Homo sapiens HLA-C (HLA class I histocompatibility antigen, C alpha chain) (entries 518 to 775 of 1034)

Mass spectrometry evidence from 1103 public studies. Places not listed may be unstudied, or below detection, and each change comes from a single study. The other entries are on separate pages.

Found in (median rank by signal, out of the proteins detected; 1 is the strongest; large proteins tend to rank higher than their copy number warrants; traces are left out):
• MRC-5 cells | rank 2800 of 5900 (1 study)
• KARPAS-45 cells | rank 2100 of 3400 (1 study)
• transplanted colon organoids | rank 2500 of 4700 (1 study)
• HFFF-TERT fibroblasts (Homo sapiens with human cytomegalovirus) | rank 2800 of 5800 (1 study)
• ARPE-19 cells | rank 3100 of 6600 (2 studies, 1400 to 4700)
• gastric cancer cell lines | rank 3300 of 7500 (1 study)
• 1BR3-hTERT cells | rank 3300 of 7400 (1 study)
• HUVEC-CS cells | rank 3000 of 5900 (1 study)
• H4 cells | rank 2700 of 5100 (1 study)
• cervical squamous cell carcinoma cells | rank 3100 of 6300 (1 study)
• H1299 cells | rank 3300 of 7300 (3 studies, 460 to 3800)
• intestinal epithelial cell monolayers | rank 2900 of 5500 (1 study)
• stem cell-derived islets | rank 2700 of 4700 (1 study)
• sperm | rank 2800 of 5000 (4 studies, 2000 to 3400)
• pancreatic neuroendocrine neoplasm | rank 3300 of 7000 (1 study)
• A549-ACE2 cells (Homo sapiens with Severe acute respiratory syndrome coronavirus 2) | rank 3100 of 6000 (2 studies, 2000 to 4200)
• BT-474 cells | rank 3400 of 7300 (2 studies, 3100 to 3700)
• HFFF-TERT fibroblasts (Homo sapiens with Human betaherpesvirus 5) | rank 3300 of 7000 (2 studies)
• NCI-H929 cells | rank 3700 of 8500 (1 study)
• nasal mucosa | rank 2500 of 4000 (1 study)
• A549-ACE2 cells | rank 3000 of 5700 (3 studies, 2200 to 3900)
• CD34+ hematopoietic stem/progenitor cells | rank 3400 of 7000 (1 study)
• LM2 cells | rank 3500 of 7400 (1 study)
• KURAMOCHI cells | rank 2900 of 5100 (1 study)
• LNCaP cells | rank 2900 of 5000 (6 studies, 880 to 4100)
• OCI-Ly1 cells | rank 3600 of 7900 (1 study)
• HEK293 Flp-In cells | rank 3800 of 8400 (1 study)
• kidney tubulointerstitium | rank 3400 of 6800 (1 study)
• hippocampus | rank 2700 of 4200 (1 study)
• iPSC-derived cardiac cells | rank 3500 of 6800 (1 study)
• differentiated neural progenitor cells | rank 3200 of 5900 (1 study)
• lentoid bodies | rank 4000 of 8700 (1 study)
• 143B cells | rank 2900 of 4500 (1 study)
• urothelial tumor cells | rank 2600 of 3700 (1 study)
• cancer cell lines | rank 3500 of 6600 (1 study)
• fibroblasts (Homo sapiens with human cytomegalovirus) | rank 3500 of 6600 (1 study)
• bile duct | rank 2900 of 4600 (1 study)
• temporal lobe | rank 2600 of 3800 (1 study)
• Caco-2 cells | rank 3400 of 6300 (2 studies, 3200 to 3600)
• iPSC-derived midbrain dopaminergic neurons | rank 3600 of 6800 (2 studies, 3200 to 4000)
• SK-MEL-2 cells | rank 3900 of 8000 (1 study)
• MRC-5 cells (Homo sapiens with Simian adenovirus Y25 with Severe acute respiratory syndrome coronavirus 2) | rank 3400 of 5900 (1 study)
• iPSC-derived microglia | rank 3000 of 4800 (2 studies, 2000 to 4100)
• EA.hy926 cells | rank 3900 of 7900 (2 studies, 3900 to 4000)
• N/TERT keratinocytes | rank 3100 of 4700 (1 study)
• cerebral organoids | rank 3600 of 6100 (6 studies, 73 to 4400)
• cortical organoids | rank 3200 of 4900 (1 study)
• frontal cortex | rank 3300 of 5300 (2 studies, 2000 to 4700)
• SEM cells | rank 4200 of 8100 (1 study)
• mesangial cells | rank 3800 of 6800 (1 study)
• neural stem cells | rank 4300 of 8400 (2 studies, 3600 to 4900)
• embryonic stem cells | rank 3900 of 7100 (6 studies, 2000 to 4600)
• MCF7 and T47D cells | rank 4000 of 7400 (1 study)
• SK-MEL-239 cells | rank 3200 of 4700 (1 study)
• anterior lens capsule | rank 3400 of 5500 (1 study)
• synovial membrane | rank 3900 of 7000 (1 study)
• HCCLM3 cells | rank 3600 of 5800 (1 study)
• brain | rank 3300 of 5100 (2 studies, 2400 to 4300)
• fibroblasts (Homo sapiens with Murine respirovirus) | rank 4000 of 7300 (1 study)
• ERα-CALUX cells | rank 3300 of 4700 (1 study)
• cultured breast cell line | rank 4000 of 6900 (1 study)
• OV81.2 cells | rank 4100 of 7200 (1 study)
• NCI-H2030 cells | rank 3900 of 6200 (1 study)
• cholangiocytes | rank 4300 of 7500 (1 study)
• SUM159PT cells | rank 3700 of 5600 (3 studies, 2300 to 3800)
• kidney cortex | rank 3900 of 6200 (1 study)
• temporal cortex | rank 3700 of 5300 (1 study)
• midbrain organoids | rank 4000 of 6300 (1 study)
• Huh7 cells (Homo sapiens with Severe acute respiratory syndrome coronavirus 2) | rank 4400 of 7600 (1 study)
• MFM223 and MDA-MB-231 cells | rank 4300 of 6900 (1 study)
• prefrontal cortex | rank 4800 of 8500 (1 study)
• kidney tubular epithelial cells | rank 5100 of 9200 (1 study)
• iPSC-derived retinal pigment epithelium | rank 4600 of 7600 (1 study)
• TIG-3 cells | rank 4500 of 6700 (1 study)
• HFFF2 cells (Homo sapiens with Human betaherpesvirus 5) | rank 4500 of 6800 (1 study)
• urothelial cells | rank 4800 of 7500 (1 study)
• urothelial cells (Homo sapiens with BK polyomavirus) | rank 4800 of 7500 (1 study)
• iPSC-derived neural cells | rank 5100 of 8300 (1 study)
• SK-N-BE(2) cells | rank 5200 of 7600 (1 study)
• SNU-C5 cells | rank 5400 of 8000 (1 study)
• SNU-C5 cells (Homo sapiens with Escherichia coli) | rank 5800 of 9100 (1 study)

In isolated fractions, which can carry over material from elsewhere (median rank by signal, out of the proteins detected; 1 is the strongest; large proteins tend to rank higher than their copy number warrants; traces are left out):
• AGS cells, extracellular vesicles (Homo sapiens with Helicobacter pylori) | rank 23 of 1600 (1 study)
• AGS cells, extracellular vesicles | rank 26 of 1400 (1 study)
• colorectal cancer organoids, culture medium | rank 49 of 3700 (1 study)
• glioblastoma cells, mitochondria-associated membranes | rank 77 of 7500 (1 study)
• P493-6 cells, membranes | rank 58 of 2700 (1 study)
• B cells, cell surface (Homo sapiens with Human gammaherpesvirus 4) | rank 24 of 410 (1 study)
• SUP-B15 cells, cell surface | rank 60 of 2300 (1 study)
• MDA-MB-231 cells, cell surface | rank 22 of 310 (2 studies, 14 to 31)
• AMO-1 cells, cell surface | rank 66 of 2600 (3 studies, 52 to 110)
• regulatory T cells, extracellular vesicles | rank 39 of 840 (1 study)
• myeloma plasma cells, cell surface | rank 61 of 2000 (1 study)
• RPMI 8226 cells, cell surface | rank 75 of 2900 (2 studies, 62 to 88)
• MOLM-14 cells, extracellular vesicles | rank 75 of 2800 (1 study)
• placental mesenchymal stromal cells, extracellular vesicles | rank 43 of 880 (1 study)
• B cells, cell surface | rank 29 of 380 (1 study)
• TOM-1 cells, cell surface | rank 72 of 2300 (1 study)
• natural killer cells, extracellular vesicles | rank 49 of 700 (1 study)
• N/TERT keratinocytes, cell surface | rank 99 of 2800 (1 study)
• plasma cells, cell surface | rank 110 of 3500 (1 study)
• L363 cells, cell surface | rank 130 of 3000 (1 study)
• CD138+ myeloma plasma cells, cell surface | rank 44 of 330 (1 study)
• CD8+ T cells, extracellular vesicles | rank 59 of 580 (1 study)
• pancreatic cancer cell lines, cell surface | rank 150 of 3600 (1 study)
• foreskin fibroblasts, cytoplasm | rank 200 of 5900 (1 study)
• CD4+ T cells, cell surface | rank 54 of 420 (1 study)
• pancreatic cancer cell lines, culture medium | rank 110 of 1800 (1 study)
• CD4+ T cells, extracellular vesicles | rank 86 of 1000 (1 study)
• T128 cells, cell surface | rank 140 of 2800 (1 study)
• LS1034 cells, culture medium | rank 210 of 5700 (1 study)
• 16HBE14o- cells, microvesicles | rank 170 of 3800 (1 study)
• REH cells, cell surface | rank 140 of 2300 (1 study)
• SK-OV-3 cells, extracellular vesicles | rank 100 of 1200 (1 study)
• kidney tubulointerstitium, cellular fraction | rank 140 of 2000 (1 study)
• U937-derived macrophages, culture medium | rank 42 of 180 (1 study)
• MM.1S cells, cell surface | rank 170 of 2900 (1 study)
• CD14+ monocytes, cell surface | rank 77 of 500 (1 study)
• bone marrow, extracellular vesicles | rank 120 of 950 (1 study)
• DOK cells, migrasomes | rank 180 of 2300 (1 study)
• PANC-1 cells, cell surface | rank 150 of 1400 (1 study)
• keratinocytes, culture medium | rank 170 of 1600 (1 study)
• HEK293T cells, lysosomes | rank 210 of 2600 (1 study)
• vascular smooth muscle cells, extracellular vesicles | rank 270 of 3900 (1 study)
• breast cancer cell lines, culture medium | rank 170 of 1500 (1 study)
• SEM cells, cell surface | rank 220 of 2400 (1 study)
• N/TERT keratinocytes, culture medium | rank 120 of 740 (1 study)
• MIA PaCa-2 cells, cell surface | rank 170 of 1300 (1 study)
• T cells, extracellular vesicles | rank 110 of 560 (1 study)
• 16HBE14o- cells, microvesicles (Homo sapiens with Mycobacteroides abscessus) | rank 330 of 4500 (1 study)
• ascites, extracellular vesicles | rank 190 of 1500 (1 study)
• HEK293T cells, REEP5-positive ER membrane vesicles | rank 300 of 3700 (1 study)
• KOPN-8 cells, cell surface | rank 240 of 2100 (1 study)
• BxPC-3 cells, culture medium | rank 280 of 2600 (1 study)
• MDA-MB-231 cells, membranes | rank 370 of 4300 (1 study)
• HaCaT cells, cell surface | rank 190 of 1100 (1 study)
• ARH-77 cells, cell surface | rank 290 of 2500 (1 study)
• PC-3 cells, extracellular vesicles | rank 150 of 670 (1 study)
• MDA-MB-231 cells, extracellular vesicles | rank 220 of 1500 (6 studies, 34 to 580)
• blood plasma, extracellular vesicles | rank 300 of 2700 (2 studies, 130 to 480)
• PANC-1 cells, culture medium | rank 210 of 1200 (1 study)
• BV-173 cells, cell surface | rank 310 of 2500 (1 study)
• EBV B lymphoblastoid cells, cell surface | rank 330 of 2700 (1 study)
• skin, amyloid fibril extract | rank 280 of 1900 (1 study)
• dermal fibroblasts, extracellular matrix | rank 240 of 1400 (1 study)
• glioma cells, extracellular vesicles | rank 200 of 980 (1 study)
• THP-1 cells, cell surface | rank 150 of 540 (1 study)
• engineered vascular tissue, soluble extract | rank 590 of 8100 (1 study)
• hTERT-RPE1 cells, culture medium | rank 160 of 540 (1 study)
• stem cells from human exfoliated deciduous teeth, culture medium | rank 320 of 2100 (1 study)
• MRC-5 cells, membranes | rank 300 of 1800 (2 studies, 260 to 340)
• myoblasts, membranes | rank 390 of 3000 (1 study)
• HEK293T cells, culture medium | rank 280 of 1600 (1 study)
• myotubes, culture medium | rank 360 of 2500 (1 study)
• HEK293T cells, SEC61b-positive ER membrane vesicles | rank 310 of 1700 (1 study)
• pancreatic stellate cells, cell surface | rank 320 of 1800 (1 study)
• HF-TERT fibroblasts, cell surface (Homo sapiens with human cytomegalovirus) | rank 320 of 1700 (1 study)
• RS4;11 cells, cell surface | rank 410 of 2600 (1 study)
• A431 cells, culture medium | rank 280 of 1100 (1 study)
• HCC4006 cells, culture medium | rank 250 of 850 (1 study)
• blood plasma, depleted of abundant proteins | rank 440 of 2600 (4 studies, 280 to 720)
• HEK293T cells, extracellular vesicles | rank 500 of 3400 (2 studies, 160 to 840)
• platelets, secretome | rank 380 of 1900 (1 study)
• brain microvascular endothelial cells, extracellular vesicles | rank 420 of 2200 (2 studies, 320 to 510)
• WI-26 fibroblasts, culture medium | rank 400 of 2000 (1 study)
• OMM2.5 cells, extracellular vesicles | rank 360 of 1600 (1 study)
• Jurkat cells, extracellular vesicles | rank 380 of 1600 (1 study)
• MCF10A cells, extracellular vesicles | rank 370 of 1500 (2 studies, 260 to 480)
• AC16 cells, extracellular vesicles | rank 430 of 2000 (1 study)
• primary NK cells, extracellular vesicles | rank 400 of 1700 (1 study)
• SHEP21N cells, membranes | rank 580 of 3200 (1 study)
• trophectoderm stem cells, extracellular vesicles | rank 490 of 2300 (1 study)
• HBEC34-KT cells, culture medium | rank 390 of 1400 (1 study)
• HCT116 cells, membranes | rank 640 of 3800 (1 study)
• HEK293 cells, exported nanoparticle-condensate complexes | rank 530 of 2500 (1 study)
• HEK293 cells, mitochondria | rank 760 of 5200 (4 studies, 540 to 940)
• foreskin fibroblasts, nucleus | rank 720 of 4500 (1 study)
• BEL-1 cells, cell surface | rank 520 of 2300 (1 study)
• dental pulp stem cells, culture medium | rank 520 of 2300 (1 study)
• JEG-3 cells, extracellular vesicles | rank 470 of 1600 (1 study)
• pancreatic cancer cell lines, nucleus | rank 650 of 2800 (1 study)
• MOLM-13 cells, mitochondria | rank 570 of 2100 (1 study)
• SK-N-AS cells, plasma membrane | rank 830 of 4400 (1 study)
• HEK293F cells, microsomes | rank 760 of 3500 (1 study)
• liver, RIPA-soluble fraction | rank 610 of 2200 (1 study)
• fibroblasts, mitochondria | rank 650 of 2300 (1 study)
• HCT116 cells, mitochondria | rank 700 of 2700 (1 study)
• liver, microsomes | rank 840 of 3800 (1 study)
• lung, soluble fraction | rank 650 of 2300 (1 study)
• SW480 cells, culture medium | rank 980 of 5100 (1 study)
• HCT116 cells, culture medium | rank 680 of 2500 (1 study)
• engineered vascular tissue, ECM-enriched extract (guanidine) | rank 1200 of 7800 (1 study)
• HEK293 cells, polysome fractions 9-10 | rank 770 of 2900 (1 study)
• HNSCC cell lines, culture medium | rank 780 of 3000 (1 study)
• KG-1a cells, SMA-resistant membranes | rank 750 of 2700 (1 study)
• IMR-90 cells, soluble fraction | rank 1300 of 7100 (1 study)
• MDA-MB-231 cells, culture medium | rank 790 of 2700 (1 study)
• cerebral cortex, microvessels | rank 1200 of 6100 (1 study)
• BEAS-2B cells, cytoplasm | rank 950 of 3800 (1 study)
• nasal epithelial cells, mucus | rank 1000 of 4000 (1 study)
• MDA-MB-231 cells, nucleus | rank 1200 of 4600 (1 study)
• induced pluripotent stem cells, mitochondria-enriched membranes | rank 980 of 3300 (1 study)
• HEK293T cells, microsomes | rank 1400 of 6400 (1 study)
• bronchial epithelial cells, mucus | rank 1200 of 4000 (1 study)
• LAPC-4 cells, extracellular vesicles | rank 1400 of 5600 (1 study)
• A549 cells, early endosomes (Homo sapiens with Influenza A virus) | rank 1900 of 7400 (1 study)
• A549 cells, late endosomes (Homo sapiens with Influenza A virus) | rank 2100 of 7200 (1 study)

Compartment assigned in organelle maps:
• endoplasmic reticulum | Flp-In 293 cells, MRC-5 cells, fibroblasts, HEK293 cells
• endoplasmic reticulum, including peroxisome | NCI-H322 cells, U251 cells

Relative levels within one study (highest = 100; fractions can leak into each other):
• central nervous system cancer cell lines 100, urinary tract cancer cells 96, pancreas cancer cell lines 82, upper aerodigestive tract cancer cell lines 77, down to prostate cancer cell lines 22
• HCC1187 cells 100, HCC70 cells 88, HCC1569 cells 68, BT-549 cells 63, down to SK-BR-3 cells 29
• MDA-MB-157 cells 100, SUM149PT cells 68, HCC38 cells 65, HCC1143 cells 54, down to CAL-51 cells 28
• MDA-MB-231 cells 100, MDA-MB-468 cells 98, HCC2157 cells 63, MDA-MB-453 cells 24, down to SUM185PE cells 18
• SCC61 cells 100, SQ20B cells 8, JSQ-3 cells 4
• foreskin fibroblasts 100, induced pluripotent stem cells 27, embryoid bodies 16
• RKO cells 100, induced pluripotent stem cells 51, HT-29 cells 23
• SUP-B15 cells cell surface 100, TOM-1 cells cell surface 89, REH cells cell surface 45, SEM cells cell surface 22, down to BEL-1 cells cell surface 6
• SD-1 cells 100, SET-2 cells 82, MM1 cells 75, SKM-1 cells 71, down to UT-7 cells 2
• RPMI-7951 cells 100, SH-4 cells 47, SK-MEL-3 cells 35, SK-MEL-1 cells 25, down to G-361 cells 17
• COG-LL-356h cells 100, CCRF-SB cells 80, KOPN-8 cells 67, HAL-01 cells 60, down to MHH-CALL-3 cells 20
• fractions of trophectoderm stem cells: extracellular vesicles 100, nanovesicles 49, whole 21
• HEK293T cells 100, CAL-33 cells 88, Jurkat cells 54, SK-N-AS cells 17
• HCT116 cells 100, U2OS cells 56, RPE1 cells 15, HEK293T cells 10
• LPS141 cells 100, NCI-H1975 cells 72, A431 cells 62, SK-MEL-147 cells 33, down to NCI-H2030 cells 8
• U266 cells extracellular vesicles 100, MM.1S cells extracellular vesicles 17, H929 cells extracellular vesicles 5
• SW1990 cells 100, Panc 10.05 cells 35, PANC-1 cells 30, MIA PaCa-2 cells 4, down to AsPC-1 cells 1
• GAMG cells 100, A549 cells 25, Jurkat cells 16, RKO cells 6, down to MCF7 cells 1
• SNU-387 cells 100, HuH-1 cells 7, HepG2 cells 5, HLF cells 2, down to Huh7 cells 1
• NCI-H1437 cells culture medium 100, NCI-H1975 cells culture medium 16, NCI-H23 cells culture medium 9
• GIN8 cells 100, GIN31 cells 44, astrocytes 40, GIN28 cells 26
• GIN8 cells membranes 100, GIN31 cells membranes 47, astrocytes membranes 40, GIN28 cells membranes 34
• CaOV3 cells 100, JHOC-5 cells 63, A2780 cells 33, OVSAHO cells 31, down to ES-2 cells 3
• gastric tumor tissue immune cells 100, gastric tumor tissue 63, gastric tumor stroma 45
• NOMO-1 cells 100, MOLM-16 cells 17, K562 cells 4
• MDA-MB-231 cells 100, MCF10A cells 32, BT-549 cells 18
• fractions of HEK293T cells: REEP5-positive ER membrane vesicles 100, microsomes 15, whole 7
• fractions of HEK293T cells: SEC61b-positive ER membrane vesicles 100, microsomes 17, whole 8
• fractions of MDA-MB-231 cells: motile vesicles 100, large extracellular vesicles 85, blebbisomes 73, small extracellular vesicles 47

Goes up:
• 6 Gy irradiation (48 h) vs untreated, in PBRM1 knockout cells — human 1BR3-hTERT immortalized fibroblasts — 1.4-fold (n=2)
• A922500 (DGAT1 inhibitor, 72 h) vs untreated — human A375 melanoma cells — 1.6-fold (n=3)
• gemcitabine (20 nM, 24 h) vs untreated — human A375 melanoma cells — 1.5-fold (n=3)
• CR-1-31-B (10 nM, 36 h) vs DMSO — human A375 melanoma cells — 1.8-fold (n=4)
• NS1 G184R vs NS1 G184 virus (dsRNA-binding mutant, F103/M106 background) — human A549 cells — quantified only in dsRBD mutant FM G184R (n=6)
• IFNα (500 U/ml, 16 h) vs no IFNα, in V5-EGFP expressing cells — human A549 cells expressing doxycycline-induced V5-tagged proteins — 4.5-fold (n=3)
• influenza A virus infection (18 h) vs mock — human A549 cells — 3.1-fold (n=3)
• wild-type IFN-beta 10x vs mock — human A549 lung epithelial cells carrying an ISG15-promoter Renilla reporter (AIR cells) — 4.8-fold (n=3)
• IFN-beta deltaS13 1x vs mock — human A549 lung epithelial cells carrying an ISG15-promoter Renilla reporter (AIR cells) — 4.6-fold (n=3)
• IFN-beta deltaS13 10x vs mock — human A549 lung epithelial cells carrying an ISG15-promoter Renilla reporter (AIR cells) — 8.6-fold (n=3)
• IFN-beta deltaS13 vs wild-type IFN-beta, both at 1x dose — human A549 lung epithelial cells carrying an ISG15-promoter Renilla reporter (AIR cells) — 2.9-fold (n=3)
• PRDX6 knockdown vs control siRNA, both with 4 Gy ionizing radiation — human A549 lung carcinoma cells — 2.3-fold (n=3)
• nsp15 H235A EndoU mutant vs wild-type SARS-CoV-2 (48 h) — human stem cell-derived lung alveolar type II epithelial cells — 4.1-fold (n=3)
• nsp15 H235A EndoU mutant vs wild-type SARS-CoV-2 (72 h) — human stem cell-derived lung alveolar type II epithelial cells — 7.2-fold (n=3)
• nsp15 K290A EndoU mutant vs wild-type SARS-CoV-2 (72 h) — human stem cell-derived lung alveolar type II epithelial cells — 10-fold (n=3)
• interferon-gamma vs untreated — immortalized fetal human astrocytes (SV40) — 3.4-fold (n=3)
• EBV infection (28 days) vs uninfected — primary B cells isolated from human peripheral blood and cultured — 1.6-fold (n=3)
• chronic granulomatous disease vs healthy — purified blood neutrophil granulocytes from humans — 1.5-fold (n=5)
• interferon gamma vs untreated — cultured human brain endothelial cells — 8-fold (n=3)
• triple-negative breast tumor vs matched adjacent non-tumor tissue — surgically resected breast tissue from patients with triple-negative breast cancer — 2-fold (n=9)
• oral squamous cell carcinoma vs normal-looking adjacent mucosa — buccal mucosa tissue of human patients — 3.7-fold (n=4)